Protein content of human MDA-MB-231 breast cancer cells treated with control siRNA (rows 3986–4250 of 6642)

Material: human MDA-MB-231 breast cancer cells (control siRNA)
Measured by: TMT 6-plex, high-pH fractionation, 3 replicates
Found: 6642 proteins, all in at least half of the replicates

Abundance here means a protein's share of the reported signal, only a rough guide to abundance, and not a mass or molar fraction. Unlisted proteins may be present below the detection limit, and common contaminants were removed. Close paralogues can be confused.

{"gene": "USE1", "protein": "Vesicle transport protein USE1", "abundance (ppm)": 31}
{"gene": "NME2P1", "protein": "Putative nucleoside diphosphate kinase", "abundance (ppm)": 31}
{"gene": "SYDE1", "protein": "Rho GTPase-activating protein SYDE1", "abundance (ppm)": 31}
{"gene": "SORBS3", "protein": "Vinexin", "abundance (ppm)": 31}
{"gene": "ANAPC4", "protein": "Anaphase-promoting complex subunit 4", "abundance (ppm)": 31}
{"gene": "UBR1", "protein": "E3 ubiquitin-protein ligase UBR1", "abundance (ppm)": 31}
{"gene": "NMRAL1", "protein": "NmrA-like family domain-containing protein 1", "abundance (ppm)": 31}
{"gene": "IKBKB", "protein": "Inhibitor of nuclear factor kappa-B kinase subunit beta", "abundance (ppm)": 31}
{"gene": "SIKE1", "protein": "Suppressor of IKBKE 1", "abundance (ppm)": 31}
{"gene": "CDK17", "protein": "Cyclin-dependent kinase 17", "abundance (ppm)": 31}
{"gene": "AMOTL1", "protein": "Angiomotin-like protein 1", "abundance (ppm)": 31}
{"gene": "NOTCH2", "protein": "Neurogenic locus notch homolog protein 2", "abundance (ppm)": 31}
{"gene": "PTPRK", "protein": "Receptor-type tyrosine-protein phosphatase kappa", "abundance (ppm)": 31}
{"gene": "PIK3R2", "protein": "Phosphatidylinositol 3-kinase regulatory subunit beta", "abundance (ppm)": 31}
{"gene": "MFSD10", "protein": "Major facilitator superfamily domain-containing protein 10", "abundance (ppm)": 31}
{"gene": "CCDC59", "protein": "Thyroid transcription factor 1-associated protein 26", "abundance (ppm)": 31}
{"gene": "MED30", "protein": "Mediator of RNA polymerase II transcription subunit 30", "abundance (ppm)": 31}
{"gene": "KIF13B", "protein": "Kinesin-like protein KIF13B", "abundance (ppm)": 31}
{"gene": "HDDC2", "protein": "5'-deoxynucleotidase HDDC2", "abundance (ppm)": 31}
{"gene": "B3GAT3", "protein": "Galactosylgalactosylxylosylprotein 3-beta-glucuronosyltransferase 3", "abundance (ppm)": 31}
{"gene": "PLD1", "protein": "Phospholipase D1", "abundance (ppm)": 31}
{"gene": "MRGBP", "protein": "MRG/MORF4L-binding protein", "abundance (ppm)": 31}
{"gene": "ANKLE2", "protein": "Ankyrin repeat and LEM domain-containing protein 2", "abundance (ppm)": 31}
{"gene": "AKT1S1", "protein": "Proline-rich AKT1 substrate 1", "abundance (ppm)": 30}
{"gene": "PRPF38A", "protein": "Pre-mRNA-splicing factor 38A", "abundance (ppm)": 30}
{"gene": "SDHC", "protein": "Succinate dehydrogenase cytochrome b560 subunit, mitochondrial", "abundance (ppm)": 30}
{"gene": "PEX5", "protein": "Peroxisomal targeting signal 1 receptor", "abundance (ppm)": 30}
{"gene": "DEF6", "protein": "Differentially expressed in FDCP 6 homolog", "abundance (ppm)": 30}
{"gene": "MPDZ", "protein": "Multiple PDZ domain protein", "abundance (ppm)": 30}
{"gene": "MRPL54", "protein": "Large ribosomal subunit protein mL54", "abundance (ppm)": 30}
{"gene": "EHMT2", "protein": "Histone-lysine N-methyltransferase EHMT2", "abundance (ppm)": 30}
{"gene": "PHF8", "protein": "Histone lysine demethylase PHF8", "abundance (ppm)": 30}
{"gene": "NDUFB3", "protein": "NADH dehydrogenase [ubiquinone] 1 beta subcomplex subunit 3", "abundance (ppm)": 30}
{"gene": "MRPL20", "protein": "Large ribosomal subunit protein bL20m", "abundance (ppm)": 30}
{"gene": "DYRK1A", "protein": "Dual specificity tyrosine-phosphorylation-regulated kinase 1A", "abundance (ppm)": 30}
{"gene": "MRPL21", "protein": "Large ribosomal subunit protein bL21m", "abundance (ppm)": 30}
{"gene": "SPG21", "protein": "Maspardin", "abundance (ppm)": 30}
{"gene": "UXS1", "protein": "UDP-glucuronic acid decarboxylase 1", "abundance (ppm)": 30}
{"gene": "RPUSD2", "protein": "Pseudouridylate synthase RPUSD2", "abundance (ppm)": 30}
{"gene": "LANCL2", "protein": "LanC-like protein 2", "abundance (ppm)": 30}
{"gene": "CHMP1B", "protein": "Charged multivesicular body protein 1b", "abundance (ppm)": 30}
{"gene": "RALGAPB", "protein": "Ral GTPase-activating protein subunit beta", "abundance (ppm)": 30}
{"gene": "NDUFB11", "protein": "NADH dehydrogenase [ubiquinone] 1 beta subcomplex subunit 11, mitochondrial", "abundance (ppm)": 30}
{"gene": "TUSC3", "protein": "Dolichyl-diphosphooligosaccharide--protein glycosyltransferase subunit TUSC3", "abundance (ppm)": 30}
{"gene": "CPNE2", "protein": "Copine-2", "abundance (ppm)": 30}
{"gene": "MTM1", "protein": "Myotubularin", "abundance (ppm)": 30}
{"gene": "TSSC1", "protein": "Protein TSSC1", "abundance (ppm)": 30}
{"gene": "LRCH1", "protein": "Leucine-rich repeat and calponin homology domain-containing protein 1", "abundance (ppm)": 30}
{"gene": "ABL1", "protein": "Tyrosine-protein kinase ABL1", "abundance (ppm)": 30}
{"gene": "ZNRD2", "protein": "Protein ZNRD2", "abundance (ppm)": 30}
{"gene": "TOM1L1", "protein": "TOM1-like protein 1", "abundance (ppm)": 30}
{"gene": "MCM3AP", "protein": "Germinal-center associated nuclear protein", "abundance (ppm)": 30}
{"gene": "RABEPK", "protein": "Rab9 effector protein with kelch motifs", "abundance (ppm)": 30}
{"gene": "CHCHD2", "protein": "Coiled-coil-helix-coiled-coil-helix domain-containing protein 2", "abundance (ppm)": 30}
{"gene": "AKAP10", "protein": "A-kinase anchor protein 10, mitochondrial", "abundance (ppm)": 30}
{"gene": "NFX1", "protein": "Transcriptional repressor NF-X1", "abundance (ppm)": 30}
{"gene": "TANGO6", "protein": "Transport and Golgi organization protein 6 homolog", "abundance (ppm)": 30}
{"gene": "FBP1", "protein": "Fructose-1,6-bisphosphatase 1", "abundance (ppm)": 30}
{"gene": "ZNF330", "protein": "Zinc finger protein 330", "abundance (ppm)": 30}
{"gene": "RBM42", "protein": "RNA-binding protein 42", "abundance (ppm)": 30}
{"gene": "NSUN6", "protein": "tRNA (cytosine(72)-C(5))-methyltransferase NSUN6", "abundance (ppm)": 30}
{"gene": "RBL1", "protein": "Retinoblastoma-like protein 1", "abundance (ppm)": 30}
{"gene": "STEEP1", "protein": "STING ER exit protein", "abundance (ppm)": 30}
{"gene": "FLCN", "protein": "Folliculin", "abundance (ppm)": 30}
{"gene": "COMMD10", "protein": "COMM domain-containing protein 10", "abundance (ppm)": 30}
{"gene": "THOC7", "protein": "THO complex subunit 7", "abundance (ppm)": 30}
{"gene": "ANAPC2", "protein": "Anaphase-promoting complex subunit 2", "abundance (ppm)": 30}
{"gene": "QSOX1", "protein": "Sulfhydryl oxidase 1", "abundance (ppm)": 30}
{"gene": "RAI1", "protein": "Retinoic acid-induced protein 1", "abundance (ppm)": 30}
{"gene": "MINK1", "protein": "Misshapen-like kinase 1", "abundance (ppm)": 30}
{"gene": "ABRAXAS2", "protein": "BRISC complex subunit Abraxas 2", "abundance (ppm)": 30}
{"gene": "ISOC2", "protein": "Isochorismatase domain-containing protein 2", "abundance (ppm)": 30}
{"gene": "IQSEC1", "protein": "IQ motif and SEC7 domain-containing protein 1", "abundance (ppm)": 29}
{"gene": "INPP4B", "protein": "Inositol polyphosphate 4-phosphatase type II", "abundance (ppm)": 29}
{"gene": "CGGBP1", "protein": "CGG triplet repeat-binding protein 1", "abundance (ppm)": 29}
{"gene": "TMEM11", "protein": "Transmembrane protein 11, mitochondrial", "abundance (ppm)": 29}
{"gene": "CCBL1", "protein": "Cysteine conjugate-beta lyase cytoplasmic (Glutamine transaminase K, kyneurenine aminotransferase), isoform CRA_b", "abundance (ppm)": 29}
{"gene": "RPUSD3", "protein": "Mitochondrial mRNA pseudouridine synthase RPUSD3", "abundance (ppm)": 29}
{"gene": "TXNRD2", "protein": "Thioredoxin reductase 2, mitochondrial", "abundance (ppm)": 29}
{"gene": "RBMS2", "protein": "RNA-binding motif, single-stranded-interacting protein 2", "abundance (ppm)": 29}
{"gene": "IMP4", "protein": "U3 small nucleolar ribonucleoprotein protein IMP4", "abundance (ppm)": 29}
{"gene": "DNAJB14", "protein": "DnaJ homolog subfamily B member 14", "abundance (ppm)": 29}
{"gene": "MTFR1L", "protein": "Mitochondrial fission regulator 1-like", "abundance (ppm)": 29}
{"gene": "NDUFA8", "protein": "NADH dehydrogenase [ubiquinone] 1 alpha subcomplex subunit 8", "abundance (ppm)": 29}
{"gene": "UBP1", "protein": "Upstream-binding protein 1", "abundance (ppm)": 29}
{"gene": "CTCF", "protein": "Transcriptional repressor CTCF", "abundance (ppm)": 29}
{"gene": "PLP2", "protein": "Proteolipid protein 2", "abundance (ppm)": 29}
{"gene": "XIAP", "protein": "E3 ubiquitin-protein ligase XIAP", "abundance (ppm)": 29}
{"gene": "SDE2", "protein": "Splicing regulator SDE2", "abundance (ppm)": 29}
{"gene": "TSPYL5", "protein": "Testis-specific Y-encoded-like protein 5", "abundance (ppm)": 29}
{"gene": "SLBP", "protein": "Histone RNA hairpin-binding protein", "abundance (ppm)": 29}
{"gene": "ZFAND1", "protein": "AN1-type zinc finger protein 1", "abundance (ppm)": 29}
{"gene": "TRAPPC11", "protein": "Trafficking protein particle complex subunit 11", "abundance (ppm)": 29}
{"gene": "RRP36", "protein": "Ribosomal RNA processing protein 36 homolog", "abundance (ppm)": 29}
{"gene": "C12orf57", "protein": "Protein C10", "abundance (ppm)": 29}
{"gene": "RSBN1L", "protein": "Lysine-specific demethylase RSBN1L", "abundance (ppm)": 29}
{"gene": "VTI1B", "protein": "Vesicle transport through interaction with t-SNAREs homolog 1B", "abundance (ppm)": 29}
{"gene": "HSP90AA4P", "protein": "Putative heat shock protein HSP 90-alpha A4", "abundance (ppm)": 29}
{"gene": "FAM120B", "protein": "Constitutive coactivator of peroxisome proliferator-activated receptor gamma", "abundance (ppm)": 29}
{"gene": "ATG5", "protein": "Autophagy protein 5", "abundance (ppm)": 29}
{"gene": "ZNF318", "protein": "Zinc finger protein 318", "abundance (ppm)": 29}
{"gene": "FARP1", "protein": "FERM, RhoGEF and pleckstrin domain-containing protein 1", "abundance (ppm)": 29}
{"gene": "RNF25", "protein": "E3 ubiquitin-protein ligase RNF25", "abundance (ppm)": 29}
{"gene": "NHSL3", "protein": "NHS-like protein 3", "abundance (ppm)": 29}
{"gene": "RSBN1", "protein": "Lysine-specific demethylase 9", "abundance (ppm)": 29}
{"gene": "N4BP1", "protein": "NEDD4-binding protein 1", "abundance (ppm)": 29}
{"gene": "DNAJC17", "protein": "DnaJ homolog subfamily C member 17", "abundance (ppm)": 29}
{"gene": "UBE2A", "protein": "Ubiquitin-conjugating enzyme E2 A", "abundance (ppm)": 29}
{"gene": "TSC22D2", "protein": "TSC22 domain family protein 2", "abundance (ppm)": 29}
{"gene": "TRAPPC13", "protein": "Trafficking protein particle complex subunit 13", "abundance (ppm)": 29}
{"gene": "ANKRD13A", "protein": "Ankyrin repeat domain-containing protein 13A", "abundance (ppm)": 29}
{"gene": "BRAT1", "protein": "Integrator complex assembly factor BRAT1", "abundance (ppm)": 29}
{"gene": "CDCA2", "protein": "Cell division cycle-associated protein 2", "abundance (ppm)": 29}
{"gene": "MTMR2", "protein": "Phosphatidylinositol-3,5-bisphosphate 3-phosphatase MTMR2", "abundance (ppm)": 29}
{"gene": "AAMP", "protein": "Angio-associated migratory cell protein", "abundance (ppm)": 29}
{"gene": "TOM1L2", "protein": "TOM1-like protein 2", "abundance (ppm)": 29}
{"gene": "CTSL", "protein": "Procathepsin L", "abundance (ppm)": 29}
{"gene": "CYP1B1", "protein": "Cytochrome P450 1B1", "abundance (ppm)": 29}
{"gene": "TMEM63A", "protein": "Mechanosensitive cation channel TMEM63A", "abundance (ppm)": 29}
{"gene": "UHRF2", "protein": "E3 ubiquitin-protein ligase UHRF2", "abundance (ppm)": 29}
{"gene": "CD58", "protein": "Lymphocyte function-associated antigen 3", "abundance (ppm)": 29}
{"gene": "COIL", "protein": "Coilin", "abundance (ppm)": 29}
{"gene": "TBC1D10A", "protein": "TBC1 domain family member 10A", "abundance (ppm)": 29}
{"gene": "E9PCH4", "protein": "Rap guanine nucleotide exchange factor 6", "abundance (ppm)": 29}
{"gene": "TYMP", "protein": "Thymidine phosphorylase", "abundance (ppm)": 29}
{"gene": "MSH3", "protein": "DNA mismatch repair protein Msh3", "abundance (ppm)": 29}
{"gene": "ARK2N", "protein": "Protein ARK2N", "abundance (ppm)": 29}
{"gene": "ERGIC3", "protein": "Endoplasmic reticulum-Golgi intermediate compartment protein 3", "abundance (ppm)": 28}
{"gene": "VPS8", "protein": "Vacuolar protein sorting-associated protein 8 homolog", "abundance (ppm)": 28}
{"gene": "TIMP2", "protein": "Metalloproteinase inhibitor 2", "abundance (ppm)": 28}
{"gene": "AP1S1", "protein": "AP-1 complex subunit sigma-1A", "abundance (ppm)": 28}
{"gene": "HMGCL", "protein": "Hydroxymethylglutaryl-CoA lyase, mitochondrial", "abundance (ppm)": 28}
{"gene": "PHKG2", "protein": "Phosphorylase b kinase gamma catalytic chain, liver/testis isoform", "abundance (ppm)": 28}
{"gene": "NFATC2IP", "protein": "NFATC2-interacting protein", "abundance (ppm)": 28}
{"gene": "COMMD9", "protein": "COMM domain-containing protein 9", "abundance (ppm)": 28}
{"gene": "MYL6B", "protein": "Myosin light chain 6B", "abundance (ppm)": 28}
{"gene": "MRPS18A", "protein": "Large ribosomal subunit protein mL66", "abundance (ppm)": 28}
{"gene": "IFT81", "protein": "Intraflagellar transport protein 81 homolog", "abundance (ppm)": 28}
{"gene": "STAT2", "protein": "Signal transducer and activator of transcription 2", "abundance (ppm)": 28}
{"gene": "LGALS8", "protein": "Galectin-8", "abundance (ppm)": 28}
{"gene": "SLC39A14", "protein": "Metal cation symporter ZIP14", "abundance (ppm)": 28}
{"gene": "MVK", "protein": "Mevalonate kinase", "abundance (ppm)": 28}
{"gene": "GPD1L", "protein": "Glycerol-3-phosphate dehydrogenase 1-like protein", "abundance (ppm)": 28}
{"gene": "CST3", "protein": "Cystatin-C", "abundance (ppm)": 28}
{"gene": "EHMT1", "protein": "Histone-lysine N-methyltransferase EHMT1", "abundance (ppm)": 28}
{"gene": "P3H2", "protein": "Prolyl 3-hydroxylase 2", "abundance (ppm)": 28}
{"gene": "MBLAC2", "protein": "Acyl-coenzyme A thioesterase MBLAC2", "abundance (ppm)": 28}
{"gene": "POLR3C", "protein": "DNA-directed RNA polymerase III subunit RPC3", "abundance (ppm)": 28}
{"gene": "RPAP2", "protein": "Putative RNA polymerase II subunit B1 CTD phosphatase RPAP2", "abundance (ppm)": 28}
{"gene": "TP53BP2", "protein": "Apoptosis-stimulating of p53 protein 2", "abundance (ppm)": 28}
{"gene": "SCARB1", "protein": "Scavenger receptor class B member 1", "abundance (ppm)": 28}
{"gene": "SRPK2", "protein": "SRSF protein kinase 2", "abundance (ppm)": 28}
{"gene": "ACOT8", "protein": "Acyl-coenzyme A thioesterase 8", "abundance (ppm)": 28}
{"gene": "KCMF1", "protein": "E3 ubiquitin-protein ligase KCMF1", "abundance (ppm)": 28}
{"gene": "WDR89", "protein": "WD repeat-containing protein 89", "abundance (ppm)": 28}
{"gene": "DCTN5", "protein": "Dynactin subunit 5", "abundance (ppm)": 28}
{"gene": "SVIP", "protein": "Small VCP/p97-interacting protein", "abundance (ppm)": 28}
{"gene": "NAA35", "protein": "N-alpha-acetyltransferase 35, NatC auxiliary subunit", "abundance (ppm)": 28}
{"gene": "PHKB", "protein": "Phosphorylase b kinase regulatory subunit beta", "abundance (ppm)": 28}
{"gene": "DDRGK1", "protein": "DDRGK domain-containing protein 1", "abundance (ppm)": 28}
{"gene": "UBAP1", "protein": "Ubiquitin-associated protein 1", "abundance (ppm)": 28}
{"gene": "MB21D2", "protein": "Nucleotidyltransferase MB21D2", "abundance (ppm)": 28}
{"gene": "PAK1", "protein": "Serine/threonine-protein kinase PAK 1", "abundance (ppm)": 28}
{"gene": "KTI12", "protein": "Protein KTI12 homolog", "abundance (ppm)": 28}
{"gene": "ACSF3", "protein": "Malonate--CoA ligase ACSF3, mitochondrial", "abundance (ppm)": 28}
{"gene": "C5orf24", "protein": "UPF0461 protein C5orf24", "abundance (ppm)": 28}
{"gene": "SLC12A4", "protein": "Solute carrier family 12 member 4", "abundance (ppm)": 28}
{"gene": "INTS5", "protein": "Integrator complex subunit 5", "abundance (ppm)": 28}
{"gene": "CNOT2", "protein": "CCR4-NOT transcription complex subunit 2", "abundance (ppm)": 28}
{"gene": "MRC2", "protein": "C-type mannose receptor 2", "abundance (ppm)": 28}
{"gene": "ALG9", "protein": "Alpha-1,2-mannosyltransferase ALG9", "abundance (ppm)": 28}
{"gene": "RNF114", "protein": "E3 ubiquitin-protein ligase RNF114", "abundance (ppm)": 28}
{"gene": "DVL2", "protein": "Segment polarity protein dishevelled homolog DVL-2", "abundance (ppm)": 28}
{"gene": "CDC42EP4", "protein": "Cdc42 effector protein 4", "abundance (ppm)": 28}
{"gene": "ATAD5", "protein": "ATPase family AAA domain-containing protein 5", "abundance (ppm)": 28}
{"gene": "ANKRD50", "protein": "Ankyrin repeat domain-containing protein 50", "abundance (ppm)": 28}
{"gene": "TOLLIP", "protein": "Toll-interacting protein", "abundance (ppm)": 28}
{"gene": "ARMC8", "protein": "Armadillo repeat-containing protein 8", "abundance (ppm)": 28}
{"gene": "WDR45B", "protein": "WD repeat domain phosphoinositide-interacting protein 3", "abundance (ppm)": 28}
{"gene": "RILPL1", "protein": "RILP-like protein 1", "abundance (ppm)": 28}
{"gene": "TYSND1", "protein": "Peroxisomal leader peptide-processing protease", "abundance (ppm)": 28}
{"gene": "CDK2AP1", "protein": "Cyclin-dependent kinase 2-associated protein 1", "abundance (ppm)": 28}
{"gene": "SMC6", "protein": "Structural maintenance of chromosomes protein 6", "abundance (ppm)": 28}
{"gene": "ATP5PF", "protein": "ATP synthase peripheral stalk subunit F6, mitochondrial", "abundance (ppm)": 28}
{"gene": "BLOC1S3", "protein": "Biogenesis of lysosome-related organelles complex 1 subunit 3", "abundance (ppm)": 28}
{"gene": "UBAC1", "protein": "Ubiquitin-associated domain-containing protein 1", "abundance (ppm)": 27}
{"gene": "ATP6V1F", "protein": "V-type proton ATPase subunit F", "abundance (ppm)": 27}
{"gene": "EOGT", "protein": "EGF domain-specific O-linked N-acetylglucosamine transferase", "abundance (ppm)": 27}
{"gene": "TSSC4", "protein": "U5 small nuclear ribonucleoprotein TSSC4", "abundance (ppm)": 27}
{"gene": "BLTP2", "protein": "Bridge-like lipid transfer protein family member 2", "abundance (ppm)": 27}
{"gene": "GHDC", "protein": "GH3 domain-containing protein", "abundance (ppm)": 27}
{"gene": "RNF31", "protein": "E3 ubiquitin-protein ligase RNF31", "abundance (ppm)": 27}
{"gene": "SZRD1", "protein": "SUZ RNA-binding domain-containing", "abundance (ppm)": 27}
{"gene": "SLU7", "protein": "Pre-mRNA-splicing factor SLU7", "abundance (ppm)": 27}
{"gene": "NUDCD2", "protein": "NudC domain-containing protein 2", "abundance (ppm)": 27}
{"gene": "ATPAF2", "protein": "ATP synthase mitochondrial F1 complex assembly factor 2", "abundance (ppm)": 27}
{"gene": "C2CD2", "protein": "C2 domain-containing protein 2", "abundance (ppm)": 27}
{"gene": "BST2", "protein": "Bone marrow stromal antigen 2", "abundance (ppm)": 27}
{"gene": "RTN4IP1", "protein": "NAD(P)H oxidoreductase RTN4IP1, mitochondrial", "abundance (ppm)": 27}
{"gene": "TIMP1", "protein": "Metalloproteinase inhibitor 1", "abundance (ppm)": 27}
{"gene": "PPCDC", "protein": "Phosphopantothenoylcysteine decarboxylase", "abundance (ppm)": 27}
{"gene": "CDK9", "protein": "Cyclin-dependent kinase 9", "abundance (ppm)": 27}
{"gene": "ADAM8", "protein": "Disintegrin and metalloproteinase domain-containing protein 8", "abundance (ppm)": 27}
{"gene": "SLC12A9", "protein": "Solute carrier family 12 member 9", "abundance (ppm)": 27}
{"gene": "MALSU1", "protein": "Mitochondrial assembly of ribosomal large subunit protein 1", "abundance (ppm)": 27}
{"gene": "MICU1", "protein": "Calcium uptake protein 1, mitochondrial", "abundance (ppm)": 27}
{"gene": "ABL2", "protein": "Tyrosine-protein kinase ABL2", "abundance (ppm)": 27}
{"gene": "UBR7", "protein": "Putative E3 ubiquitin-protein ligase UBR7", "abundance (ppm)": 27}
{"gene": "HEATR6", "protein": "HEAT repeat-containing protein 6", "abundance (ppm)": 27}
{"gene": "SLC44A2", "protein": "Choline transporter-like protein 2", "abundance (ppm)": 27}
{"gene": "C18orf32", "protein": "UPF0729 protein C18orf32", "abundance (ppm)": 27}
{"gene": "POLR3B", "protein": "DNA-directed RNA polymerase III subunit RPC2", "abundance (ppm)": 27}
{"gene": "MIS12", "protein": "Protein MIS12 homolog", "abundance (ppm)": 27}
{"gene": "MTG2", "protein": "Mitochondrial ribosome-associated GTPase 2", "abundance (ppm)": 27}
{"gene": "NUDT15", "protein": "Nucleotide triphosphate diphosphatase NUDT15", "abundance (ppm)": 27}
{"gene": "NEU1", "protein": "Sialidase-1", "abundance (ppm)": 27}
{"gene": "MKLN1", "protein": "Muskelin", "abundance (ppm)": 27}
{"gene": "TMEM160", "protein": "Transmembrane protein 160", "abundance (ppm)": 27}
{"gene": "MAP3K2", "protein": "Mitogen-activated protein kinase kinase kinase 2", "abundance (ppm)": 27}
{"gene": "UBE2R2", "protein": "Ubiquitin-conjugating enzyme E2 R2", "abundance (ppm)": 27}
{"gene": "RGL2", "protein": "Ral guanine nucleotide dissociation stimulator-like 2", "abundance (ppm)": 27}
{"gene": "ATE1", "protein": "Arginyl-tRNA--protein transferase 1", "abundance (ppm)": 27}
{"gene": "OTUD7B", "protein": "OTU domain-containing protein 7B", "abundance (ppm)": 27}
{"gene": "EDEM3", "protein": "ER degradation-enhancing alpha-mannosidase-like protein 3", "abundance (ppm)": 27}
{"gene": "KEAP1", "protein": "Kelch-like ECH-associated protein 1", "abundance (ppm)": 27}
{"gene": "IPO13", "protein": "Importin-13", "abundance (ppm)": 27}
{"gene": "ACADSB", "protein": "Short/branched chain specific acyl-CoA dehydrogenase, mitochondrial", "abundance (ppm)": 27}
{"gene": "TIMM23B", "protein": "Mitochondrial import inner membrane translocase subunit Tim23B", "abundance (ppm)": 27}
{"gene": "DAK", "protein": "Bifunctional ATP-dependent dihydroxyacetone kinase/FAD-AMP lyase (cyclizing)", "abundance (ppm)": 27}
{"gene": "ENPP1", "protein": "Ectonucleotide pyrophosphatase/phosphodiesterase family member 1", "abundance (ppm)": 27}
{"gene": "NAA40", "protein": "N-alpha-acetyltransferase 40", "abundance (ppm)": 27}
{"gene": "CNOT11", "protein": "CCR4-NOT transcription complex subunit 11", "abundance (ppm)": 27}
{"gene": "UBQLN4", "protein": "Ubiquilin-4", "abundance (ppm)": 27}
{"gene": "ATRIP", "protein": "ATR-interacting protein", "abundance (ppm)": 27}
{"gene": "PPP1R21", "protein": "Protein phosphatase 1 regulatory subunit 21", "abundance (ppm)": 27}
{"gene": "PARP12", "protein": "Protein mono-ADP-ribosyltransferase PARP12", "abundance (ppm)": 27}
{"gene": "RELCH", "protein": "RAB11-binding protein RELCH", "abundance (ppm)": 27}
{"gene": "CDA", "protein": "Cytidine deaminase", "abundance (ppm)": 27}
{"gene": "TMEM63B", "protein": "Mechanosensitive cation channel TMEM63B", "abundance (ppm)": 27}
{"gene": "PPP1CC", "protein": "Serine/threonine-protein phosphatase PP1-gamma catalytic subunit", "abundance (ppm)": 27}
{"gene": "TXN2", "protein": "Thioredoxin, mitochondrial", "abundance (ppm)": 27}
{"gene": "QPCTL", "protein": "Glutaminyl-peptide cyclotransferase-like protein", "abundance (ppm)": 27}
{"gene": "FZD6", "protein": "Frizzled-6", "abundance (ppm)": 27}
{"gene": "CLDN4", "protein": "Claudin-4", "abundance (ppm)": 27}
{"gene": "C19orf47", "protein": "Uncharacterized protein C19orf47", "abundance (ppm)": 27}
{"gene": "GUF1", "protein": "Translation factor GUF1, mitochondrial", "abundance (ppm)": 27}
{"gene": "DAP", "protein": "Death-associated protein 1", "abundance (ppm)": 27}
{"gene": "NEK6", "protein": "Serine/threonine-protein kinase Nek6", "abundance (ppm)": 27}
{"gene": "CARD19", "protein": "Caspase recruitment domain-containing protein 19", "abundance (ppm)": 27}
{"gene": "TCIRG1", "protein": "V-type proton ATPase 116 kDa subunit a 3", "abundance (ppm)": 27}
{"gene": "IRS2", "protein": "Insulin receptor substrate 2", "abundance (ppm)": 26}
{"gene": "ZFTRAF1", "protein": "Zinc finger TRAF-type-containing protein 1", "abundance (ppm)": 26}
{"gene": "DMAC2", "protein": "Distal membrane-arm assembly complex protein 2", "abundance (ppm)": 26}
{"gene": "SNAPIN", "protein": "SNARE-associated protein Snapin", "abundance (ppm)": 26}
{"gene": "BET1", "protein": "BET1 homolog", "abundance (ppm)": 26}
{"gene": "PAAF1", "protein": "Proteasomal ATPase-associated factor 1", "abundance (ppm)": 26}
{"gene": "LYRM4", "protein": "LYR motif-containing protein 4", "abundance (ppm)": 26}
{"gene": "CDK5RAP2", "protein": "CDK5 regulatory subunit-associated protein 2", "abundance (ppm)": 26}
{"gene": "NGLY1", "protein": "Peptide-N(4)-(N-acetyl-beta-glucosaminyl)asparagine amidase", "abundance (ppm)": 26}
{"gene": "NOL9", "protein": "Polynucleotide 5'-hydroxyl-kinase NOL9", "abundance (ppm)": 26}
{"gene": "MEPCE", "protein": "7SK snRNA methylphosphate capping enzyme", "abundance (ppm)": 26}
{"gene": "VTI1A", "protein": "Vesicle transport through interaction with t-SNAREs homolog 1A", "abundance (ppm)": 26}
{"gene": "SMARCB1", "protein": "SWI/SNF-related matrix-associated actin-dependent regulator of chromatin subfamily B member 1", "abundance (ppm)": 26}
{"gene": "BABAM2", "protein": "BRISC and BRCA1-A complex member 2", "abundance (ppm)": 26}
{"gene": "CPSF4", "protein": "Cleavage and polyadenylation specificity factor subunit 4", "abundance (ppm)": 26}